Title: Chlamydomonas reinhardtii CHLRE_11g476351v5, Uncharacterized protein

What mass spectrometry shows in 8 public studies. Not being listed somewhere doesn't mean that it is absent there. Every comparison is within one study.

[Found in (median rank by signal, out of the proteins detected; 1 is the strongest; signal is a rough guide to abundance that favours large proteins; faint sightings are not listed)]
- cultured cells	#1400 of 3200 (6 studies, 1200 to 1800)

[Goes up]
- Chlamydomonas reinhardtii cells grown photoautotrophically in TP medium (strains CC-124, CC-125 and CC-4375 IFT46::YFP); high light for 24 h vs normal light: 2.2× (n=12)

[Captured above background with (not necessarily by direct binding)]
- anti-HA pull-downs of plastid ribosomes (uL5c-HA) from Chlamydomonas reinhardtii CC-1690 cells vs anti-HA pull-downs from Chlamydomonas reinhardtii CC-1690 cells without HA-tagged protein; uL5c-HA pull-down vs untagged control, both at 25 °C: quantified only in L5-HA 25C (n=3)